== Small Rho-type GTPase (rho-3), Neurospora crassa [Q7SI51] ==

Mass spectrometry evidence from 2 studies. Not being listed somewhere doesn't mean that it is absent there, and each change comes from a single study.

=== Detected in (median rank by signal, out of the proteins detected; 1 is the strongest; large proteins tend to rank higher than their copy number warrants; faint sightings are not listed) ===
cultured cells	#1800 of 2800 (1 study)
conidia	#2200 of 3600 (1 study)
mycelium	#2300 of 3600 (1 study)